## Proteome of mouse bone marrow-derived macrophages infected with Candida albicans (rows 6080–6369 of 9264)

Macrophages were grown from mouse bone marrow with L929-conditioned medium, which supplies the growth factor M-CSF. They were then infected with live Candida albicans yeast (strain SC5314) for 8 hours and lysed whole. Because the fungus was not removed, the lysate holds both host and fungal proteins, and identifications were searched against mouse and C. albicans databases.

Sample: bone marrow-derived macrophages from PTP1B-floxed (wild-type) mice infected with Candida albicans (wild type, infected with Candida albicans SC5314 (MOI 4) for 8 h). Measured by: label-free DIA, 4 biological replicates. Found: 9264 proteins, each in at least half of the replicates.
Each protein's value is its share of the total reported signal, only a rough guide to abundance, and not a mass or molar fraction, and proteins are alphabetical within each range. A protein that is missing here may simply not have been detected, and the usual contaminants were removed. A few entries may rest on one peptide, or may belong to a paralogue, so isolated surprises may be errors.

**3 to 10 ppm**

| Gene name | Protein | Organism |
| --- | --- | --- |
| Abcc4 | ATP-binding cassette sub-family C member 4 | Mus musculus |
| ADP1 | Putative ATP-dependent permease | Candida albicans |
| AGE2 | Age2p | Candida albicans |
| Agpat2 | 1-acyl-sn-glycerol-3-phosphate acyltransferase beta | Mus musculus |
| Aim2 | Interferon-inducible protein AIM2 | Mus musculus |
| Akap8l | A-kinase anchor protein 8-like | Mus musculus |
| ALG5 | dolichyl-phosphate beta-glucosyltransferase | Candida albicans |
| Alkbh3 | Alpha-ketoglutarate-dependent dioxygenase alkB homolog 3 | Mus musculus |
| Apbb2 | Amyloid beta precursor protein binding family B member 2 | Mus musculus |
| ARP5 | Actin-related protein 5 | Candida albicans |
| Arpc1a | Actin-related protein 2/3 complex subunit 1A | Mus musculus |
| Atg2a | Autophagy-related protein 2 homolog A | Mus musculus |
| Atp11a | Phospholipid-transporting ATPase IH | Mus musculus |
| ATP23 | Mitochondrial inner membrane protease ATP23 | Candida albicans |
| Atp6v0a2 | V-type proton ATPase 116 kDa subunit a 2 | Mus musculus |
| Aurkb | Aurora kinase B | Mus musculus |
| B4galt7 | Beta-1,4-galactosyltransferase 7 | Mus musculus |
| Bad | Bcl2-associated agonist of cell death | Mus musculus |
| Bdh1 | D-beta-hydroxybutyrate dehydrogenase, mitochondrial | Mus musculus |
| BET4 | Geranylgeranyl transferase type-2 subunit alpha | Candida albicans |
| Bloc1s6 | Biogenesis of lysosome-related organelles complex 1 subunit 6 | Mus musculus |
| BMS1 | GTPase | Candida albicans |
| Bnip1 | Vesicle transport protein SEC20 | Mus musculus |
| Brap | BRCA1-associated protein | Mus musculus |
| Camkk2 | Calcium/calmodulin-dependent protein kinase kinase 2 | Mus musculus |
| Casp7 | Caspase-7 | Mus musculus |
| Ccdc134 | Coiled-coil domain-containing protein 134 | Mus musculus |
| CCR4 | CCR4-Not complex 3'-5'-exoribonuclease subunit Ccr4 | Candida albicans |
| Cd82 | CD82 antigen | Mus musculus |
| Cenpe | Centromere-associated protein E | Mus musculus |
| Cerk | Ceramide kinase | Mus musculus |
| CHA1 | L-serine ammonia-lyase | Candida albicans |
| Chst14 | Carbohydrate sulfotransferase 14 | Mus musculus |
| CLA4 | Serine/threonine-protein kinase CLA4 | Candida albicans |
| Clp1 | Polyribonucleotide 5'-hydroxyl-kinase Clp1 | Mus musculus |
| Coa6 | Cytochrome c oxidase assembly factor 6 homolog | Mus musculus |
| Coq5 | 2-methoxy-6-polyprenyl-1,4-benzoquinol methylase, mitochondrial | Mus musculus |
| Cutc | Copper homeostasis protein cutC homolog | Mus musculus |
| CWH41 | Mannosyl-oligosaccharide glucosidase | Candida albicans |
| CYB2 | L-lactate dehydrogenase (cytochrome) | Candida albicans |
| Cyth1 | Cytohesin-1 | Mus musculus |
| Dapk1 | Death-associated protein kinase 1 | Mus musculus |
| Ddx20 | Probable ATP-dependent RNA helicase DDX20 | Mus musculus |
| Dgat1 | Diacylglycerol O-acyltransferase 1 | Mus musculus |
| Dhps | Deoxyhypusine synthase | Mus musculus |
| Dhrsx | Polyprenol dehydrogenase | Mus musculus |
| Dhx38 | Q8R1Dhx38 protein | Mus musculus |
| Dip2a | Disco-interacting protein 2 homolog A | Mus musculus |
| Dipk2a | Divergent protein kinase domain 2A | Mus musculus |
| Dnajb12 | DnaJ homolog subfamily B member 12 | Mus musculus |
| Dpp8 | Dipeptidyl peptidase 8 | Mus musculus |
| DUS3 | tRNA-dihydrouridine(47) synthase [NAD(P)(+)] | Candida albicans |
| Dusp23 | Dual specificity protein phosphatase 23 | Mus musculus |
| Eif4e2 | Eukaryotic translation initiation factor 4E type 2 | Mus musculus |
| EMP46 | Emp46p | Candida albicans |
| Ercc6l | DNA excision repair protein ERCC-6-like | Mus musculus |
| Etv6 | Transcription factor ETV6 | Mus musculus |
| Evi2a | Protein EVI2A | Mus musculus |
| Eya3 | Protein phosphatase EYA3 | Mus musculus |
| Fam20b | Glycosaminoglycan xylosylkinase | Mus musculus |
| Fastkd2 | FAST kinase domain-containing protein 2, mitochondrial | Mus musculus |
| Fbxo4 | F-box only protein 4 | Mus musculus |
| FEN1 | Elongation of fatty acids protein | Candida albicans |
| FIS1 | Mitochondrial fission 1 protein | Candida albicans |
| Fmo5 | Flavin-containing monooxygenase 5 | Mus musculus |
| G6pc3 | Glucose-6-phosphatase 3 | Mus musculus |
| Galnt6 | Polypeptide N-acetylgalactosaminyltransferase 6 | Mus musculus |
| Gcc1 | GRIP and coiled-coil domain-containing protein 1 | Mus musculus |
| GET2 | Golgi to ER traffic protein 2 | Candida albicans |
| Glipr2 | Golgi-associated plant pathogenesis-related protein 1 | Mus musculus |
| Glmn | Glomulin | Mus musculus |
| Gorasp1 | Golgi reassembly-stacking protein 1 | Mus musculus |
| GRP1 | Grp1p | Candida albicans |
| Grsf1 | G-rich sequence factor 1 | Mus musculus |
| Gstt3 | Glutathione S-transferase theta-3 | Mus musculus |
| Hacd4 | Very-long-chain (3R)-3-hydroxyacyl-CoA dehydratase 4 | Mus musculus |
| HIS3 | Imidazoleglycerol-phosphate dehydratase | Candida albicans |
| Hspa13 | Heat shock 70 kDa protein 13 | Mus musculus |
| Icoslg | ICOS ligand | Mus musculus |
| Ifi203 | Interferon-activable protein 203 | Mus musculus |
| IFU5 | Ifu5p | Candida albicans |
| Igf1 | Insulin-like growth factor 1 | Mus musculus |
| IHD2 | Ihd2p | Candida albicans |
| Ilkap | Integrin-linked kinase-associated serine/threonine phosphatase 2C | Mus musculus |
| IPK1 | Inositol-pentakisphosphate 2-kinase | Candida albicans |
| Ipo13 | Importin-13 | Mus musculus |
| Jmjd1c | Probable JmjC domain-containing histone demethylation protein 2C | Mus musculus |
| Kat7 | Histone acetyltransferase KAT7 | Mus musculus |
| Kif15 | Kinesin-like protein KIF15 | Mus musculus |
| Kifc1 | Kinesin-like protein KIFC1 | Mus musculus |
| Lamtor5 | Ragulator complex protein LAMTOR5 | Mus musculus |
| Lat2 | Linker for activation of T-cells family member 2 | Mus musculus |
| Lclat1 | Lysocardiolipin acyltransferase 1 | Mus musculus |
| LOC1 | 60S ribosomal subunit assembly/export protein LOC1 | Candida albicans |
| LRO1 | Phospholipid:diacylglycerol acyltransferase | Candida albicans |
| MAK16 | Protein MAK16 | Candida albicans |
| Man1a2 | Mannosyl-oligosaccharide 1,2-alpha-mannosidase IB | Mus musculus |
| Map3k2 | Mitogen-activated protein kinase kinase kinase 2 | Mus musculus |
| MAS1 | mitochondrial processing peptidase | Candida albicans |
| Mbp | Myelin basic protein | Mus musculus |
| Meak7 | MTOR-associated protein MEAK7 | Mus musculus |
| MET16 | Phosphoadenylyl-sulfate reductase (Thioredoxin) | Candida albicans |
| Mettl16 | RNA N(6)-adenosine-methyltransferase METTL16 | Mus musculus |
| MGM101 | Mitochondrial genome maintenance protein MGM101 | Candida albicans |
| Milr1 | Allergin-1 | Mus musculus |
| Mindy2 | Ubiquitin carboxyl-terminal hydrolase MINDY-2 | Mus musculus |
| Mindy3 | Ubiquitin carboxyl-terminal hydrolase MINDY-3 | Mus musculus |
| Mob3a | MOB kinase activator 3A | Mus musculus |
| Mrpl1 | Large ribosomal subunit protein uL1m | Mus musculus |
| Mrpl47 | Large ribosomal subunit protein uL29m | Mus musculus |
| MRS4 | Fe(2+) transporter | Candida albicans |
| Mt2 | Metallothionein-2 | Mus musculus |
| Mtfr1l | Mitochondrial fission regulator 1-like | Mus musculus |
| Mtmr1 | Phosphatidylinositol-3-phosphate phosphatase MTMR1 | Mus musculus |
| Mtnd5 | NADH-ubiquinone oxidoreductase chain 5 | Mus musculus |
| MUC1 | Muc1p | Candida albicans |
| Mvk | Mevalonate kinase | Mus musculus |
| Myl1/Myl3 | Myosin light chain 1/3, skeletal muscle isoform | Mus musculus |
| Myo1b | Unconventional myosin-Ib | Mus musculus |
| NAA25 | Uncharacterized protein | Candida albicans |
| Ncbp2 | Nuclear cap-binding protein subunit 2 | Mus musculus |
| Nde1 | Nuclear distribution protein nudE homolog 1 | Mus musculus |
| Nhsl3 | NHS-like protein 3 | Mus musculus |
| Noc2l | Nucleolar complex protein 2 homolog | Mus musculus |
| Noc3l | Nucleolar complex protein 3 homolog | Mus musculus |
| NOC4 | Ribosome biosynthesis protein | Candida albicans |
| Nol6 | Nucleolar protein 6 | Mus musculus |
| NOP16 | Nucleolar protein 16 | Candida albicans |
| NOT3 | General negative regulator of transcription subunit 3 | Candida albicans |
| NPL6 | Npl6p | Candida albicans |
| Nt5dc1 | 5'-nucleotidase domain-containing protein 1 | Mus musculus |
| Ntmt1 | N-terminal Xaa-Pro-Lys N-methyltransferase 1 | Mus musculus |
| NUP188 | Nucleoporin NUP188 | Candida albicans |
| Optn | Optineurin | Mus musculus |
| orf19.10020 | Peptide hydrolase | Candida albicans |
| orf19.10270 | ER lumen protein-retaining receptor | Candida albicans |
| orf19.10346 | CAP-Gly domain-containing protein | Candida albicans |
| orf19.10534 | Secondary thiamine-phosphate synthase enzyme | Candida albicans |
| orf19.10553 | Chromatin-remodeling ATPase | Candida albicans |
| orf19.10819 | Uncharacterized protein | Candida albicans |
| orf19.10953 | RING-type E3 ubiquitin transferase | Candida albicans |
| orf19.11069 | RNA methylation protein | Candida albicans |
| orf19.11381 | Mitochondrial fusion and transport protein | Candida albicans |
| orf19.11513 | DNA primase | Candida albicans |
| orf19.11626 | Glutathione-disulfide reductase | Candida albicans |
| orf19.11739 | Uncharacterized protein | Candida albicans |
| orf19.11851 | Riboflavin kinase | Candida albicans |
| orf19.12000 | Nucleoporin POM33 | Candida albicans |
| orf19.12190 | Succinate dehydrogenase assembly factor 2, mitochondrial | Candida albicans |
| orf19.12476 | DUF4110 domain-containing protein | Candida albicans |
| orf19.12743 | Carboxymuconolactone decarboxylase-like domain-containing protein | Candida albicans |
| orf19.12828 | VLRF1/Vms1 domain-containing protein | Candida albicans |
| orf19.13015 | Inner nuclear membrane protein SRC1 | Candida albicans |
| orf19.13064 | L domain-like protein | Candida albicans |
| orf19.13362 | Endoplasmic reticulum-Golgi intermediate compartment protein | Candida albicans |
| orf19.13483 | Protein MGR2 | Candida albicans |
| orf19.13638 | Exosome non-catalytic core subunit | Candida albicans |
| orf19.13794 | Uncharacterized protein | Candida albicans |
| orf19.13821 | GPN-loop GTPase | Candida albicans |
| orf19.14009 | Putative serine hydrolase | Candida albicans |
| orf19.14079 | Cornichon family protein | Candida albicans |
| orf19.14108 | Aldo-keto reductase superfamily protein | Candida albicans |
| orf19.14128 | Rhamnolipids biosynthesis 3-oxoacyl-[acyl-carrier-protein] reductase | Candida albicans |
| orf19.4127 | SH3 domain-containing protein | Candida albicans |
| orf19.4530.1 | AMP-activated protein kinase glycogen-binding domain-containing protein | Candida albicans |
| orf19.4751.1 | NADH-ubiquinone oxidoreductase B12 subunit | Candida albicans |
| orf19.6610 | TOG domain-containing protein | Candida albicans |
| orf19.670.2 | Uncharacterized protein | Candida albicans |
| orf19.6731.1 | Uncharacterized protein | Candida albicans |
| orf19.7022 | Uncharacterized protein | Candida albicans |
| orf19.7041 | RNA-processing protein | Candida albicans |
| orf19.7409.1 | Mitochondrial 54S ribosomal protein YmL39 | Candida albicans |
| orf19.7662 | CID domain-containing protein | Candida albicans |
| orf19.7724 | Aminopeptidase | Candida albicans |
| orf19.787.1 | Uncharacterized protein | Candida albicans |
| orf19.8075 | Uncharacterized protein | Candida albicans |
| orf19.8293 | Microtubule-binding protein | Candida albicans |
| orf19.8383 | Nuclear cap-binding protein subunit 2 | Candida albicans |
| orf19.8423 | Transcriptional regulatory protein | Candida albicans |
| orf19.8774 | AB hydrolase-1 domain-containing protein | Candida albicans |
| orf19.8858 | Lysine acetyltransferase | Candida albicans |
| orf19.8903 | Clathrin/coatomer adaptor adaptin-like N-terminal domain-containing protein | Candida albicans |
| orf19.9060 | 54S ribosomal protein L31, mitochondrial | Candida albicans |
| orf19.9205 | DUF1749-domain-containing protein | Candida albicans |
| orf19.9233 | beta-glucosidase | Candida albicans |
| orf19.9410 | Altered inheritance of mitochondria protein 19, mitochondrial | Candida albicans |
| orf19.9508 | FIST domain-containing protein | Candida albicans |
| orf19.9661 | Peroxisome biogenesis protein | Candida albicans |
| orf19.9662 | Uricase | Candida albicans |
| orf19.9730 | Fumarylacetoacetase-like C-terminal domain-containing protein | Candida albicans |
| orf19.9866 | SnoRNA-binding rRNA-processing protein | Candida albicans |
| orf19.9888 | AB hydrolase-1 domain-containing protein | Candida albicans |
| Ormdl2 | ORM1-like protein 2 | Mus musculus |
| Oxa1l | Mitochondrial inner membrane protein OXA1L | Mus musculus |
| PEL1 | CDP-diacylglycerol--glycerol-3-phosphate 3-phosphatidyltransferase | Candida albicans |
| Phax | Phosphorylated adapter RNA export protein | Mus musculus |
| PHO86 | Pho86p | Candida albicans |
| Pisd | Phosphatidylserine decarboxylase proenzyme, mitochondrial | Mus musculus |
| PLB4.5 | Lysophospholipase | Candida albicans |
| PMT6 | Dolichyl-phosphate-mannose--protein mannosyltransferase 6 | Candida albicans |
| PNO1 | Pre-rRNA-processing protein PNO1 | Candida albicans |
| Pnpo | Pyridoxine-5'-phosphate oxidase | Mus musculus |
| Pold3 | DNA polymerase delta subunit 3 | Mus musculus |
| Polr1b | DNA-directed RNA polymerase I subunit RPA2 | Mus musculus |
| Prim2 | DNA primase large subunit | Mus musculus |
| Pwp2 | Periodic tryptophan protein 2 homolog | Mus musculus |
| QCR9 | Cytochrome b-c1 complex subunit 9, mitochondrial | Candida albicans |
| Qpctl | Glutaminyl-peptide cyclotransferase-like protein | Mus musculus |
| R3hdm1 | B9R3hdm1 protein | Mus musculus |
| Rab33b | Ras-related protein Rab-33B | Mus musculus |
| Rabac1 | Prenylated Rab acceptor protein 1 | Mus musculus |
| Rabif | Guanine nucleotide exchange factor MSS4 | Mus musculus |
| Racgap1 | Rac GTPase-activating protein 1 | Mus musculus |
| RAX1 | Rax1p | Candida albicans |
| Rbm42 | RNA-binding protein 42 | Mus musculus |
| Rbm5 | RNA-binding protein 5 | Mus musculus |
| RCL1 | rRNA-processing endoribonuclease | Candida albicans |
| Rcor1 | REST corepressor 1 | Mus musculus |
| Rdh14 | Retinol dehydrogenase 14 | Mus musculus |
| REG1 | Protein phosphatase regulator | Candida albicans |
| REI1 | Rei1p | Candida albicans |
| RGD1 | Rgd1p | Candida albicans |
| Rgl2 | Ral guanine nucleotide dissociation stimulator-like 2 | Mus musculus |
| Rgs18 | Regulator of G-protein signaling 18 | Mus musculus |
| Riox2 | Ribosomal oxygenase 2 | Mus musculus |
| Rnf14 | E3 ubiquitin-protein ligase RNF14 | Mus musculus |
| Rnf181 | E3 ubiquitin-protein ligase RNF181 | Mus musculus |
| Rnf2 | E3 ubiquitin-protein ligase RING2 | Mus musculus |
| Rnf25 | E3 ubiquitin-protein ligase RNF25 | Mus musculus |
| ROB1 | Transcription factor ROB1 | Candida albicans |
| RPB8 | DNA-directed RNA polymerases I, II, and III subunit RPABC3 | Candida albicans |
| RPC82 | DNA-directed RNA polymerase III subunit RPC3 | Candida albicans |
| Rtf2 | Replication termination factor 2 | Mus musculus |
| Scarb1 | Scavenger receptor class B member 1 | Mus musculus |
| Scfd2 | Sec1 family domain-containing protein 2 | Mus musculus |
| SDH7 | Succinate dehydrogenase assembly factor 3, mitochondrial | Candida albicans |
| SEM1 | 26S proteasome complex subunit SEM1 | Candida albicans |
| Sepsecs | O-phosphoseryl-tRNA(Sec) selenium transferase | Mus musculus |
| Serinc1 | Serine incorporator 1 | Mus musculus |
| SFH1 | Chromatin structure-remodeling complex subunit SFH1 | Candida albicans |
| Slc25a30 | Kidney mitochondrial carrier protein 1 | Mus musculus |
| Slx9 | Ribosome biogenesis protein SLX9 homolog | Mus musculus |
| Smg8 | Nonsense-mediated mRNA decay factor SMG8 | Mus musculus |
| SMI1B | Smi1bp | Candida albicans |
| Smpd2 | Sphingomyelin phosphodiesterase 2 | Mus musculus |
| Snx20 | Sorting nexin-20 | Mus musculus |
| SNX4 | Sorting nexin-4 | Candida albicans |
| Ssna1 | Microtubule nucleation factor SSNA1 | Mus musculus |
| Stambpl1 | AMSH-like protease | Mus musculus |
| Stard4 | StAR-related lipid transfer protein 4 | Mus musculus |
| Stk26 | Serine/threonine-protein kinase 26 | Mus musculus |
| STR2 | Cystathionine gamma-synthase | Candida albicans |
| Stx16 | Syntaxin-16 | Mus musculus |
| Supt4h1b | Transcription elongation factor SPT4-B | Mus musculus |
| Surf1 | Surfeit locus protein 1 | Mus musculus |
| TAF60 | TBP-associated factor 6 | Candida albicans |
| Tatdn1 | Deoxyribonuclease TATDN1 | Mus musculus |
| Tax1bp3 | Tax1-binding protein 3 | Mus musculus |
| TIM12 | Mitochondrial import inner membrane translocase subunit | Candida albicans |
| TIM54 | Mitochondrial import inner membrane translocase subunit TIM54 | Candida albicans |
| Tktl1 | Transketolase-like protein 1 | Mus musculus |
| Tmem115 | Transmembrane protein 115 | Mus musculus |
| Tmem126a | Transmembrane protein 126A | Mus musculus |
| Tmem65 | Transmembrane protein 65 | Mus musculus |
| Tmprss13 | Transmembrane protease serine 13 | Mus musculus |
| Tns1 | Tensin-1 | Mus musculus |
| TOR1 | Serine/threonine-protein kinase TOR | Candida albicans |
| Tp53bp1 | TP53-binding protein 1 | Mus musculus |
| Tpk1 | Thiamine pyrophosphokinase 1 | Mus musculus |
| Tpmt | Thiopurine S-methyltransferase | Mus musculus |
| Trim26 | Tripartite motif-containing protein 26 | Mus musculus |
| Trim3 | Tripartite motif-containing protein 3 | Mus musculus |
| Trmt61a | tRNA (adenine(58)-N(1))-methyltransferase catalytic subunit TRMT61A | Mus musculus |
| Tubb3 | Tubulin beta-3 chain | Mus musculus |
| Txnip | Thioredoxin-interacting protein | Mus musculus |
| Ubac2 | Ubiquitin-associated domain-containing protein 2 | Mus musculus |
| Ube2a | Ubiquitin-conjugating enzyme E2 A | Mus musculus |
| Ube2c | Ubiquitin-conjugating enzyme E2 C | Mus musculus |
| Ube2s | Ubiquitin-conjugating enzyme E2 S | Mus musculus |
| Ubl7 | Ubiquitin-like protein 7 | Mus musculus |
| UBP1 | Ubiquitin carboxyl-terminal hydrolase | Candida albicans |
| Ubr1 | E3 ubiquitin-protein ligase UBR1 | Mus musculus |
| Uck2 | Uridine-cytidine kinase 2 | Mus musculus |
| UGA2 | Succinate-semialdehyde dehydrogenase | Candida albicans |
| Unc79 | Protein unc-79 homolog | Mus musculus |
| UTP25 | U3 small nucleolar RNA-associated protein 25 | Candida albicans |
| Utp4 | U3 small nucleolar RNA-associated protein 4 homolog | Mus musculus |
| VPS35 | Vacuolar protein sorting-associated protein 35 | Candida albicans |
| Wbp4 | WW domain-binding protein 4 | Mus musculus |
| Wdr13 | WD repeat-containing protein 13 | Mus musculus |